Title: RAD9 – DNA repair protein RAD9, Saccharomyces cerevisiae

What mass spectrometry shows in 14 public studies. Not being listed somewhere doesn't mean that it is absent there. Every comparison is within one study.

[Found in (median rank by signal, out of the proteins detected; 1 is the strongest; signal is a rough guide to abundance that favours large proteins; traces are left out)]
- cultured cells	#2100 of 3800 (4 studies, 1900 to 2900)

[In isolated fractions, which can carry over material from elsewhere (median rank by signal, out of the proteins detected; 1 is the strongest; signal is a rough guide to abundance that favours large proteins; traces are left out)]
- cultured cells, chromatin	#550 of 4300 (2 studies, 270 to 820)

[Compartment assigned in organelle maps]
- nucleus	yeast cells

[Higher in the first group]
- 2 h recovery vs YPE growth, wild type, in Saccharomyces cerevisiae cells: 1.8× (n=3)
- prior heat shock vs no heat shock, 1 h glucose starvation, in haploid Saccharomyces cerevisiae cells grown in SCD medium: 1.5× (n=4)

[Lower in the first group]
- nitrogen limitation (C/N 30) vs carbon limitation, in Saccharomyces cerevisiae chemostat cultures at dilution rate 0.2 per hour: 1.3× (n=2)
- nitrogen limitation (C/N 50) vs carbon limitation, in Saccharomyces cerevisiae chemostat cultures at dilution rate 0.2 per hour: 1.5× (n=2)
- Zeocin vs untreated, in wild-type cells, in chromatin fraction of alpha-factor G1-arrested Saccharomyces cerevisiae cells: 2.5× (n=3)
- 2 h glycerol at 37°C vs glucose, wild type, in Saccharomyces cerevisiae BY4741 cells: 1.6× (n=4)

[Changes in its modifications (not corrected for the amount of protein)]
- S1136 phosphorylation (P14737): heat shock vs exponential growth, both untreated, in Saccharomyces cerevisiae cells grown in SD medium: 2.7× lower (n=3)
- S18 phosphorylation (P14737): nitrogen starvation vs exponential growth, wild type, in Saccharomyces cerevisiae wild-type cells grown in synthetic dextrose complete medium: 2.1× lower (n=6)
- S315 phosphorylation (P14737): starvation vs exponential growth, in Saccharomyces cerevisiae BY4741 cells: 11× lower (n=2)
- S56 phosphorylation (P14737): 8 days of starvation vs exponential growth, both untreated, in Saccharomyces cerevisiae cells grown in SD medium: quantified only in exponential untreated (n=3)
- S56 phosphorylation (P14737): starvation vs exponential growth, in Saccharomyces cerevisiae BY4741 cells: 10× lower (n=2)
- S70 phosphorylation (P14737): nitrogen starvation vs exponential growth, wild type, in Saccharomyces cerevisiae wild-type cells grown in synthetic dextrose complete medium: 1.6× lower (n=6)
- S729 phosphorylation (P14737): starvation vs exponential growth, in Saccharomyces cerevisiae BY4741 cells: 3.4× lower (n=2)
- T125 phosphorylation (P14737): nocodazole mitotic arrest (90 min) vs early S-phase (30 min) after release from G1, in W303 Saccharomyces cerevisiae cells synchronized in G1 with alpha factor and released: 3.2× higher (n=3)
- T125 phosphorylation (P14737): starvation vs exponential growth, in Saccharomyces cerevisiae BY4741 cells: quantified only in Exponential (n=2)
- T143 phosphorylation (P14737): nitrogen starvation vs exponential growth, wild type, in Saccharomyces cerevisiae wild-type cells grown in synthetic dextrose complete medium: 1.8× lower (n=6)
- T50 phosphorylation (P14737): nitrogen starvation vs exponential growth, wild type, in Saccharomyces cerevisiae wild-type cells grown in synthetic dextrose complete medium: 2.1× lower (n=6)